== Bos taurus Serrate RNA effector molecule homolog (SRRT) [A4IFB1] ==

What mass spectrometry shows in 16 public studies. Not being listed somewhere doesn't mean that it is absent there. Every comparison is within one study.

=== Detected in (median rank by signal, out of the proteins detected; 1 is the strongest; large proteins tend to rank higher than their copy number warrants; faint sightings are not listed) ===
MDBK cells (Bos taurus with Caprine alphaherpesvirus 1) | no. 270 of 3100 (1 study)
MDBK cells | no. 280 of 3100 (1 study)
testis | no. 660 of 4400 (1 study)
myoblasts | no. 1000 of 4800 (1 study)
anterior pituitary | no. 960 of 3800 (1 study)
arcuate nucleus | no. 1100 of 4300 (1 study)
peripheral blood lymphocytes | no. 760 of 1900 (1 study)
blastocyst | no. 840 of 2200 (2 studies, 610 to 1100)
cumulus cells | no. 920 of 2100 (1 study)
kidney | no. 1500 of 5200 (1 study)
granulosa cells | no. 1400 of 4100 (1 study)
rumen epithelium | no. 1300 of 3000 (1 study)
submandibular gland | no. 1400 of 3100 (1 study)
corpus luteum | no. 1100 of 1700 (1 study)

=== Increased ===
blastocyst vs 8-12 cell stage — pools of 4 in vivo-developed embryos from Holstein donor cows — quantified only in blastocyst (n=4)

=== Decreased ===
conventional differentiation medium vs undifferentiated myoblasts in myoblast medium — primary bovine myoblast lines derived from skeletal muscle and expanded in culture — 1.5-fold (n=2)

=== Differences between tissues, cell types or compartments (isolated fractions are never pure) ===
endometrium vs oviduct — Bos taurus decellularized extracellular matrix — 1.8-fold higher (n=10)